**Arabidopsis thaliana Trihelix transcription factor GTL2 (At5g28300) [Q8H181]**

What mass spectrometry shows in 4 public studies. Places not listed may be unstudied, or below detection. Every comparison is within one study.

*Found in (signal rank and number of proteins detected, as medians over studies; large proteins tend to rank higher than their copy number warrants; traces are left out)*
seedling | #4000 of 5800 (1 study)

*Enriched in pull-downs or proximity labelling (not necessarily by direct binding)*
streptavidin pull-downs from 10-day-old Arabidopsis thaliana seedlings; ACINUSΔRSB-TurboID vs TurboID-YFP control: quantified only in ACINUS ΔRSB-TurboID (n=3)
biotin-labelled streptavidin pull-downs from transgenic Arabidopsis thaliana seedlings expressing nuclear TurboID-YFP; histone H2B-TurboID pull-down vs nuclear TurboID-YFP control: 16× (n=3)
streptavidin pull-downs from biotin-treated Arabidopsis thaliana seedlings expressing TurboID fusions; ACINUS ΔRSB-TurboID pull-down vs YFP-TurboID control: 7× (n=3)